# Homo sapiens MRPL14 Large ribosomal subunit protein uL14m [Q6P1L8] (entries 1 to 299 of 598)

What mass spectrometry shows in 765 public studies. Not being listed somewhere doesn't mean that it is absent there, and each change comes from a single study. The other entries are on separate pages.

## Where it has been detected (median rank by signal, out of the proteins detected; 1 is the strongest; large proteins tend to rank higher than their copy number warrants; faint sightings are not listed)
• SK-OV-3 cells | rank 660 of 3900 (3 studies, 300 to 2700)
• SW1463 cells | rank 1000 of 8600 (1 study)
• HEK293T cells (Homo sapiens with Severe acute respiratory syndrome coronavirus 2) | rank 870 of 5200 (1 study)
• 143B cells | rank 840 of 4500 (1 study)
• IMR-90 cells | rank 1200 of 7500 (1 study)
• PEO1 cells | rank 1200 of 6300 (1 study)
• aortic smooth muscle cells | rank 1100 of 5300 (1 study)
• VL-17A cells | rank 1200 of 6100 (1 study)
• SK-N-BE(2) cells | rank 1200 of 6600 (2 studies, 740 to 1800)
• NCI-H660 cells | rank 1500 of 9500 (1 study)
• prostate cancer organoids | rank 1300 of 7100 (1 study)
• induced hepatocytes | rank 1200 of 5900 (1 study)
• MD55A3 cells | rank 1400 of 7700 (1 study)
• teratoma | rank 940 of 3400 (1 study)
• RD cells | rank 1500 of 7700 (2 studies, 1400 to 1700)
• intestine | rank 900 of 2600 (1 study)
• OV231 cells | rank 1500 of 7200 (1 study)
• H460 cells | rank 1500 of 6500 (1 study)
• MAST109 cells | rank 1700 of 8700 (1 study)
• A2780 cells | rank 1600 of 7300 (3 studies, 1200 to 2400)
• NUGC-4 cells | rank 910 of 2300 (1 study)
• embryonic stem cells | rank 1600 of 7100 (6 studies, 1000 to 4800)
• SK-N-BE(2)-C cells | rank 1300 of 4700 (1 study)
• H441 cells | rank 1700 of 7600 (3 studies, 1500 to 2700)
• jejunal enterocytes | rank 1500 of 6200 (1 study)
• HFFF-TERT fibroblasts | rank 1500 of 5700 (1 study)
• HL-60 cells | rank 1200 of 3600 (4 studies, 1100 to 1900)
• KCNR cells | rank 1800 of 8700 (1 study)
• mobilized peripheral blood CD34+ cells | rank 1800 of 8300 (1 study)
• A549-ACE2 cells (Homo sapiens with Severe acute respiratory syndrome-related coronavirus) | rank 1500 of 5700 (1 study)
• iPSC-derived cardiomyocyte differentiation culture | rank 1300 of 4400 (1 study)
• limbal epithelial stem cells | rank 1300 of 4100 (1 study)
• EBC-1 cells | rank 1700 of 7100 (1 study)
• lymphoma cell lines | rank 1900 of 9100 (1 study)
• T24 cells | rank 1600 of 6400 (2 studies, 1600 to 1700)
• LNCaP cells | rank 1600 of 6000 (7 studies, 1200 to 3500)
• MV4-11 cells | rank 1700 of 6300 (6 studies, 670 to 2600)
• ChiPS4 cells | rank 1400 of 3900 (1 study)
• NCI-H1975 cells | rank 2000 of 7900 (1 study)
• low-grade serous ovarian carcinoma cell lines | rank 1600 of 5500 (1 study)
• leukemic stem/progenitor cells | rank 2000 of 7800 (1 study)
• HT-29 cells | rank 1900 of 7100 (6 studies, 660 to 3400)
• H1299 cells | rank 1900 of 7500 (2 studies, 970 to 2900)
• GSC456 glioblastoma stem cells | rank 1900 of 7000 (1 study)
• iPSC-derived dopaminergic neurons | rank 2100 of 8800 (1 study)
• A431 cells | rank 2000 of 7900 (3 studies, 1700 to 2300)
• SW620 cells | rank 1800 of 6500 (3 studies, 1700 to 3500)
• HD-MB03 cells | rank 1500 of 4300 (2 studies, 1200 to 1800)
• neural progenitor cells | rank 2000 of 7500 (2 studies, 1400 to 2600)
• SK-MEL-28 cells | rank 1900 of 7000 (2 studies, 1800 to 2100)
• SEM cells | rank 2100 of 8100 (1 study)
• BT-20 cells | rank 1500 of 4000 (1 study)
• Mast97 cells | rank 2200 of 8700 (1 study)
• microglia | rank 2000 of 7200 (1 study)
• RCC4 cells | rank 1900 of 6300 (1 study)
• SUM159PT cells | rank 1800 of 5500 (3 studies, 330 to 2400)
• Merkel cell carcinoma xenograft tumor (Homo sapiens with Mus musculus) | rank 2500 of 11000 (1 study)
• glioma stem cells | rank 2000 of 7000 (3 studies, 1600 to 4600)
• ERα-CALUX cells | rank 1700 of 4700 (1 study)
• OVCAR-3 cells | rank 2300 of 8700 (2 studies, 2200 to 2400)
• prostate cancer cells | rank 2200 of 8400 (2 studies, 2100 to 2400)
• pluripotent stem cells | rank 1800 of 5600 (1 study)
• MOLM-13 cells | rank 2100 of 7600 (2 studies, 1600 to 2700)
• SK-MEL-147 cells | rank 2200 of 8000 (1 study)
• 22Rv1 cells | rank 1800 of 5200 (7 studies, 900 to 4000)
• prostate tumor orthograft (Homo sapiens with Mus musculus) | rank 1300 of 3000 (1 study)
• BLM cells | rank 2200 of 7700 (1 study)
• jejunal enteroids | rank 2000 of 6700 (1 study)
• iPSC-derived cardiomyocytes | rank 2000 of 6100 (6 studies, 1400 to 2400)
• HEK293 cells | rank 2000 of 6200 (38 studies, middle half 1700 to 2800)
• U-87 MG cells | rank 2200 of 7900 (2 studies, 1700 to 2800)
• CuFi-5 cells | rank 1600 of 3700 (1 study)
• H4 cells | rank 1800 of 5100 (1 study)
• NCI-H23 cells | rank 2000 of 6100 (2 studies, 1600 to 2400)
• interventricular septum | rank 1900 of 5400 (1 study)
• BE(2)-C cells | rank 2200 of 7400 (1 study)
• jejunal mucosa | rank 2100 of 6400 (1 study)
• MKN45 cells | rank 1300 of 2400 (1 study)
• PSN1 cells | rank 2500 of 8900 (1 study)
• HaCaT cells | rank 1900 of 5300 (6 studies, 1100 to 3400)
• LS180 cells | rank 2800 of 11000 (1 study)
• RH36 cells | rank 1700 of 4300 (1 study)
• skin organoid epidermis | rank 2200 of 7100 (1 study)
• SK-MEL-2 cells | rank 2400 of 8000 (1 study)
• Jurkat cells | rank 2300 of 7000 (8 studies, middle half 1700 to 3000)
• T-REx-293 cells | rank 2300 of 7100 (2 studies, 1800 to 2800)
• KM12 cells | rank 2200 of 6700 (1 study)
• SK-N-BE(2) cells (Homo sapiens with Human alphaherpesvirus 3) | rank 2100 of 5600 (1 study)
• PLB-985 cells | rank 2100 of 5900 (1 study)
• ME-1 cells | rank 2100 of 5800 (1 study)
• SIG-M5 cells | rank 2100 of 5800 (1 study)
• kidney endothelial cells | rank 2600 of 8500 (1 study)
• Huh7 cells | rank 2400 of 7300 (10 studies, middle half 2000 to 2900)
• HT-1080 cells | rank 2500 of 8200 (3 studies, 920 to 3800)
• melanoma tumor | rank 1500 of 2700 (1 study)
• CD4+ T cells | rank 2500 of 7700 (2 studies, 1200 to 3700)
• HCC1937 cells | rank 1800 of 4100 (1 study)
• T47D cells | rank 1800 of 4300 (4 studies, 880 to 3300)
• IMR-32 cells | rank 1600 of 3200 (1 study)
• luminal progenitor cells | rank 2200 of 5800 (1 study)
• induced pluripotent stem cells | rank 2400 of 7300 (17 studies, middle half 2000 to 2700)
• MEG-01 cells | rank 2400 of 7300 (2 studies, 1700 to 3100)
• heart left ventricle | rank 2400 of 6800 (2 studies, 2200 to 2500)
• colorectal cancer organoids | rank 2300 of 6300 (2 studies, 1900 to 2700)
• A549-ACE2 cells (Homo sapiens with Severe acute respiratory syndrome coronavirus 2) | rank 2200 of 5700 (3 studies, 1500 to 4000)
• A549-ACE2 cells | rank 2200 of 5700 (3 studies, 1300 to 4000)
• colorectal tumor | rank 2400 of 7000 (2 studies, 2100 to 2700)
• dermal microvascular endothelial cells | rank 2400 of 6700 (2 studies, 1600 to 3100)
• SK-BR-3 cells | rank 2200 of 5600 (3 studies, 2100 to 3600)
• DLD-1 cells | rank 2100 of 5200 (6 studies, 1600 to 2600)
• EOL-1 cells | rank 2200 of 5900 (1 study)
• A375 cells | rank 2300 of 6100 (11 studies, middle half 1900 to 2800)
• RPTEC/TERT1 cells | rank 1800 of 4000 (1 study)
• lung adenocarcinoma cells | rank 2500 of 7100 (2 studies, 820 to 4100)
• iPSC-derived astrocytes | rank 2400 of 6800 (4 studies, 1800 to 3900)
• brain endothelial cells | rank 2700 of 8500 (1 study)
• Panc-1 cells | rank 2500 of 7200 (4 studies, 1700 to 4500)
• DU145 cells | rank 2300 of 6200 (2 studies, 1400 to 3200)
• A549 cells | rank 2400 of 6700 (20 studies, middle half 2100 to 3200)
• THP-1 macrophages | rank 2200 of 5500 (5 studies, 1900 to 3300)
• stem cell-derived islets | rank 2000 of 4700 (1 study)
• ovarian tumor | rank 2500 of 7300 (3 studies, 2100 to 3000)
• lung endothelial cells | rank 2700 of 8500 (1 study)
• TT cells | rank 2700 of 8100 (1 study)
• HMy2.C1R cells | rank 2600 of 7700 (1 study)
• glioblastoma primary cells | rank 1700 of 3200 (1 study)
• MM6 cells | rank 2300 of 5900 (1 study)
• enteroids | rank 2400 of 6300 (1 study)
• HepG2 cells | rank 2300 of 5800 (21 studies, middle half 1600 to 2600)
• bladder cancer cell lines | rank 2100 of 4900 (1 study)
• LPS141 cells | rank 2700 of 8200 (1 study)
• N/TERT-1 keratinocytes | rank 2500 of 6900 (1 study)
• SD-1 cells | rank 2300 of 5700 (1 study)
• kidney cortex | rank 2400 of 6200 (1 study)
• ABC-1 cells | rank 1700 of 3300 (1 study)
• adrenal gland | rank 2400 of 6300 (1 study)
• vertebra bone marrow | rank 2200 of 5400 (1 study)
• MCF10A cells | rank 2600 of 7200 (5 studies, 1100 to 3600)
• RD cells (Homo sapiens with Enterovirus A71) | rank 1500 of 2600 (1 study)
• K562 cells | rank 2500 of 6900 (17 studies, middle half 2300 to 3000)
• hepatic progenitor cells | rank 1800 of 3400 (1 study)
• OMM2.3 cells | rank 1700 of 3300 (1 study)
• SKOV3-IP1 cells | rank 2400 of 6300 (1 study)
• urothelial tumoroids | rank 1900 of 3800 (1 study)
• bronchoalveolar lavage fluid | rank 2100 of 4600 (1 study)
• gastric cancer cell lines | rank 2600 of 7500 (1 study)
• SKM-1 cells | rank 2400 of 6000 (1 study)
• AGS cells | rank 2200 of 5300 (3 studies, 2000 to 2300)
• rectal cancer | rank 1900 of 4000 (1 study)
• hepatocytes | rank 2200 of 5100 (3 studies, 1300 to 2600)
• EGI-1 cells | rank 2400 of 5800 (1 study)
• mammary epithelial and breast cancer cell lines | rank 2000 of 4300 (1 study)
• lung tumor | rank 2600 of 6800 (2 studies, 1900 to 3300)
• colon goblet cells | rank 2600 of 6800 (1 study)
• HEK293 Flp-In cells | rank 2900 of 8400 (1 study)
• HAP1 cells | rank 2600 of 7100 (7 studies, 1600 to 4400)
• SNU-C5 cells (Homo sapiens with Escherichia coli) | rank 3000 of 9100 (1 study)
• heart | rank 2000 of 4200 (1 study)
• CD4+CCR6+ T cells | rank 2200 of 5000 (1 study)
• tumor pericytes | rank 2400 of 5600 (1 study)
• PNT1A cells | rank 2300 of 5300 (1 study)
• PC-3 cells | rank 2700 of 7200 (6 studies, 1300 to 3700)
• pelvis bone marrow | rank 2400 of 5500 (1 study)
• HEK293T cells | rank 2400 of 5600 (34 studies, middle half 1900 to 3400)
• mesenchymal stem cells | rank 2500 of 6300 (3 studies, 1500 to 3600)
• trophectoderm-like cells | rank 3000 of 8600 (1 study)
• naive pluripotent stem cells | rank 2100 of 4300 (1 study)
• Hs 766T cells | rank 1700 of 2700 (1 study)
• RPE1 cells | rank 2300 of 5100 (2 studies, 2000 to 2500)
• MDA-MB-231 cells | rank 2300 of 5100 (19 studies, middle half 2000 to 3000)
• OCI-AML5 cells | rank 2500 of 5900 (1 study)
• myocardium | rank 2500 of 6000 (1 study)
• SH-SY5Y cells | rank 2800 of 7500 (12 studies, middle half 2400 to 3600)
• liver sinusoidal endothelial cells | rank 2700 of 6800 (1 study)
• colon cancer cells | rank 2500 of 6100 (1 study)
• HMC3 cells | rank 2900 of 8100 (2 studies, 1700 to 4100)
• fibroblasts | rank 2700 of 7200 (2 studies, 2300 to 3200)
• cancer-associated fibroblasts | rank 2700 of 6700 (2 studies, 2300 to 3000)
• OV81.2 cells | rank 2800 of 7200 (1 study)
• KG-1 cells | rank 2500 of 6000 (1 study)
• AML cells | rank 2500 of 5800 (4 studies, 2300 to 3000)
• SU.86.86 cells | rank 2900 of 7900 (1 study)
• MCF-7 cells | rank 2500 of 6100 (16 studies, middle half 2200 to 3200)
• HCT116 cells | rank 2400 of 5400 (26 studies, middle half 1700 to 2700)
• adipocytes | rank 1800 of 3000 (1 study)
• liver endothelial cells | rank 3000 of 8400 (1 study)
• SET-2 cells | rank 2500 of 5900 (1 study)
• SW480 cells | rank 2800 of 7200 (6 studies, 1400 to 3700)
• cultured cancer cells | rank 3000 of 8300 (1 study)
• HFF-1 cells (Homo sapiens with Human betaherpesvirus 5) | rank 2300 of 5100 (1 study)
• THP-1 cells | rank 2500 of 5900 (12 studies, middle half 2200 to 2900)
• hepatic stellate cells | rank 2600 of 6400 (1 study)
• HSMM-C3 cells | rank 2100 of 4100 (1 study)
• OE33 cells | rank 2400 of 5500 (1 study)
• proximal tubular epithelial cells | rank 2600 of 6400 (1 study)
• SNU-C5 cells | rank 2900 of 8000 (1 study)
• Caco-2 cells (Homo sapiens with Severe acute respiratory syndrome coronavirus 2) | rank 2500 of 5900 (2 studies, 2100 to 3000)
• colon | rank 2200 of 4400 (3 studies, 2100 to 2900)
• JeKo-1 cells | rank 2500 of 5500 (1 study)
• embryoid bodies | rank 2300 of 4700 (1 study)
• H4 neuroglioma cells | rank 1900 of 3500 (1 study)
• HepaRG cells | rank 1600 of 2400 (1 study)
• HUVEC-CS cells | rank 2600 of 5900 (1 study)
• cholangiocytes | rank 2900 of 7500 (1 study)
• LS174T cells | rank 2300 of 4700 (2 studies, 1700 to 2900)
• colorectal adenoma | rank 2400 of 5200 (2 studies, 1800 to 3000)
• MIA PaCa-2 cells | rank 2600 of 6100 (7 studies, 800 to 3900)
• THP-1 cells (Homo sapiens with Semliki Forest virus) | rank 2300 of 4900 (1 study)
• blood outgrowth endothelial cells | rank 3100 of 8300 (1 study)
• skin fibroblasts | rank 2900 of 7300 (2 studies, 2300 to 3400)
• urothelial tumor cells | rank 2000 of 3700 (1 study)
• H1944 cells | rank 1700 of 2700 (1 study)
• Huh7 cells (Homo sapiens with Severe acute respiratory syndrome coronavirus 2) | rank 2900 of 7600 (1 study)
• cancer cell lines | rank 2800 of 6900 (2 studies, 2400 to 3200)
• HUVEC | rank 2700 of 6500 (5 studies, 2200 to 3700)
• iPSC-derived cardiac cells | rank 2800 of 6800 (1 study)
• KYSE-270 cells | rank 3100 of 8300 (1 study)
• left ventricle | rank 2500 of 5600 (4 studies, 2400 to 4100)
• aortic endothelial cells | rank 3100 of 8600 (1 study)
• skeletal muscle myotubes | rank 2000 of 3600 (1 study)
• MelJuSo cells | rank 2400 of 5000 (2 studies, 2000 to 2800)
• RPMI-8226 cells | rank 2700 of 6200 (2 studies, 2500 to 2900)
• PL-21 cells | rank 2600 of 5700 (1 study)
• SK-MEL-239 cells | rank 2400 of 4700 (1 study)
• SK-N-SH cells | rank 2000 of 3300 (1 study)
• T cells | rank 2300 of 4600 (2 studies, 2100 to 2600)
• kidney | rank 2200 of 3900 (3 studies, 1900 to 2600)
• renal proximal tubular epithelial cells (Homo sapiens with BK polyomavirus) | rank 2800 of 6400 (1 study)
• QBI-293 cells | rank 2900 of 7000 (1 study)
• A549 cells (Homo sapiens with Severe acute respiratory syndrome coronavirus 2) | rank 2600 of 5500 (2 studies, 2500 to 2600)
• Calu-3 cells | rank 3000 of 7400 (2 studies, 2200 to 3700)
• K029A cells | rank 2700 of 6300 (1 study)
• A375R cells | rank 2600 of 5600 (1 study)
• cardiac organoids | rank 2500 of 5200 (2 studies)
• acute myeloid leukemia cells | rank 2300 of 4300 (1 study)
• hepatocyte-like cells | rank 2000 of 3300 (1 study)
• HK-2 cells | rank 2400 of 4600 (2 studies, 1700 to 3100)
• Ramos cells | rank 2600 of 5500 (4 studies, 1600 to 3100)
• iPSC-derived macrophages | rank 3000 of 7200 (2 studies, 2500 to 3500)
• ACHN cells | rank 2100 of 3400 (1 study)
• HSC-6 cells | rank 2000 of 3200 (1 study)
• intracellular in epithelial cells (Pseudomonas aeruginosa with Homo sapiens) | rank 2300 of 4200 (1 study)
• Mono-Mac-6 cells | rank 2700 of 6000 (1 study)
• imBMEP-A cells | rank 2100 of 3500 (1 study)
• pancreas | rank 2600 of 5400 (2 studies, 1900 to 3200)
• right atrium | rank 2600 of 5200 (2 studies, 2400 to 2700)
• trophoblast stem cells | rank 2600 of 5200 (2 studies, 2500 to 2600)
• SK-N-SH cells (Homo sapiens with West Nile virus) | rank 2000 of 3200 (1 study)
• Expi293F cells | rank 2100 of 3400 (1 study)
• RS4;11 cells | rank 2700 of 5800 (1 study)
• iPSC-derived endothelial cells | rank 2900 of 6700 (1 study)
• bone marrow plasma cells | rank 2500 of 4900 (2 studies, 2100 to 2900)
• U2OS cells | rank 2900 of 6500 (14 studies, middle half 2100 to 3200)
• iPSC-derived microglia | rank 2900 of 6700 (2 studies, 2500 to 3400)
• NB4 cells | rank 2500 of 4900 (2 studies, 2500 to 2600)
• C3A cells | rank 2100 of 3400 (1 study)
• fibroblasts (Homo sapiens with Human betaherpesvirus 5) | rank 3000 of 6900 (1 study)
• Caco-2 cells | rank 2800 of 6000 (4 studies, 2200 to 3400)
• SK-N-SH cells (Homo sapiens with Japanese encephalitis virus) | rank 2000 of 3200 (1 study)
• valve interstitial cells | rank 3200 of 7600 (1 study)
• renal proximal tubular epithelial cells | rank 2900 of 6400 (1 study)
• iPSC-derived myoblasts | rank 2800 of 5700 (1 study)
• patient-derived glioblastoma cells | rank 2300 of 4100 (1 study)
• 293T cells (Homo sapiens with Severe acute respiratory syndrome coronavirus 2) | rank 3200 of 7600 (1 study)
• LS1034 cells | rank 3200 of 7900 (1 study)
• endothelial colony forming cells | rank 3300 of 8300 (1 study)
• 293T cells | rank 3200 of 7600 (1 study)
• H9 embryonic stem cells | rank 2500 of 4600 (1 study)
• THP-1 macrophages (Homo sapiens with Vaccinia virus) | rank 3100 of 7200 (1 study)
• transplanted colon organoids | rank 3000 of 6700 (1 study)
• brown adipocytes | rank 2000 of 3100 (1 study)
• Flp-In 293 cells | rank 3200 of 7700 (1 study)
• hepatocyte spheroids | rank 2100 of 3200 (1 study)
• GAMG cells | rank 3200 of 7400 (1 study)
• MM.1S cells | rank 2800 of 5600 (8 studies, middle half 2000 to 3100)
• iPSC-derived neurons | rank 3100 of 6900 (5 studies, 1900 to 4600)
• induced neurons | rank 3200 of 7600 (3 studies, 2100 to 3700)
• KG-1a cells | rank 2900 of 6000 (1 study)
• NCI-H292 cells | rank 2900 of 6000 (1 study)
• HEL92.1.7 cells | rank 2900 of 5800 (1 study)
• giant cell tumor of bone cells | rank 3100 of 7000 (1 study)
• A1847 cells | rank 2500 of 4400 (1 study)
• LP-1 cells | rank 3400 of 8100 (1 study)
• KGN cells | rank 2500 of 4600 (2 studies, 2300 to 2800)
• A549 cells (Homo sapiens with Human adenovirus C serotype 5) | rank 2800 of 5600 (1 study)
• HEK293A cells | rank 2500 of 4400 (1 study)
• OE19 cells | rank 2200 of 3200 (1 study)
• cardiac endothelial cells | rank 3500 of 8400 (1 study)
• Caki-2 cells | rank 2200 of 3300 (1 study)
• Ewing sarcoma xenograft tumors (Homo sapiens with Mus musculus) | rank 2800 of 5600 (1 study)
• WM239A cells | rank 3200 of 7200 (1 study)
• granulosa cells | rank 2600 of 4600 (1 study)
• NBL-S cells | rank 2400 of 3900 (1 study)
• patient-derived tumoroids | rank 3100 of 6600 (1 study)
• meibomian gland carcinoma cells | rank 2300 of 3800 (1 study)
• osteosarcoma cells | rank 3200 of 7100 (1 study)
• Caki-1 cells | rank 2200 of 3400 (1 study)
• OCI-AML3 cells | rank 2500 of 4300 (3 studies, 2200 to 2500)
• 1BR3-hTERT cells | rank 3300 of 7400 (1 study)